**TPT1 (Translationally-controlled tumor protein), Sus scrofa**

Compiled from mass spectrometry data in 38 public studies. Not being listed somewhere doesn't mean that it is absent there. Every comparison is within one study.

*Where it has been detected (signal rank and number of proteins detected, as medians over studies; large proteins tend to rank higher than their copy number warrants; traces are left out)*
* endometrium: #140 of 5100 (1 study)
* pancreas: #260 of 6500 (2 studies, 150 to 360)
* skeletal muscle: #210 of 1800 (4 studies, 170 to 300)
* pancreatic ductal organoids: #480 of 8300 (1 study)
* skeletal muscle: #160 of 780 (1 study)
* airway leukocytes: #300 of 2400 (1 study)
* IPEC-J2 cells: #280 of 2000 (1 study)
* IPEC-J2 cells (Sus scrofa with Salmonella enterica): #290 of 2100 (1 study)
* jejunum (Sus scrofa domesticus with Porcine epidemic diarrhea virus): #250 of 1300 (1 study)
* muscle satellite cells: #370 of 2700 (1 study)
* lung: #490 of 4200 (2 studies, 360 to 610)
* skeletal muscle (upper arm): #300 of 1600 (1 study)
* granulosa cells: #490 of 3700 (2 studies, 480 to 510)
* fermented sausage (Sus scrofa with Lactococcus lactis): #360 of 1900 (1 study)
* biceps femoris muscle: #250 of 910 (1 study)
* skeletal muscle (thigh): #350 of 1700 (1 study)
* triceps brachii muscle: #270 of 950 (1 study)
* cerebral cortex: #620 of 4600 (1 study)
* oocytes: #420 of 1700 (1 study)
* jejunum: #370 of 1300 (1 study)
* anterior pituitary cells: #830 of 6400 (1 study)
* lung: #780 of 4600 (1 study)
* longissimus dorsi muscle: #840 of 5100 (1 study)
* articular cartilage: #270 of 520 (1 study)
* liver: #760 of 3700 (2 studies, 310 to 1200)
* lung upper lobe: #670 of 2900 (1 study)
* heart: #580 of 2000 (2 studies, 540 to 630)
* lung lower lobe: #770 of 3200 (1 study)
* caudate nucleus: #990 of 5100 (1 study)
* adenohypophysis: #780 of 2600 (1 study)
* ileum: #910 of 3300 (1 study)
* jejunum: #940 of 3500 (1 study)
* duodenum: #950 of 3500 (1 study)
* artery: #760 of 2100 (1 study)
* heart left ventricle: #820 of 2400 (2 studies, 570 to 1100)
* kidney: #970 of 3300 (1 study)
* breast: #870 of 2200 (1 study)
* stomach pylorus: #1100 of 3000 (1 study)
* distal colon: #1200 of 3200 (1 study)
* cecum: #1500 of 3500 (1 study)
* vocal fold: #1000 of 1600 (1 study)
* sperm: #1000 of 1700 (1 study)
* proximal colon: #1800 of 3500 (1 study)

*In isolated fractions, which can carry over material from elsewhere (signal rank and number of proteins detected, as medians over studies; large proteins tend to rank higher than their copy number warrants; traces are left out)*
* seminal plasma, extracellular vesicles: #350 of 1400 (2 studies, 240 to 450)
* gastric parietal cells, stimulation-associated vesicles: #730 of 2400 (1 study)

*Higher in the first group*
* GHR knockout vs wild type [adenohypophysis of 6-month-old pigs]: 1.5x (n=4)
* PEDV infection vs uninfected control [jejunum of 7-day-old piglets]: 1.6x (n=7)
* postnatal day 1 vs adult [liver microsomes of Göttingen minipigs]: 1.8x (n=4)
* 6 months vs 0 months old, large-body Lijiang pigs [longissimus dorsi muscle of large-body Lijiang pigs]: 2.4x (n=3)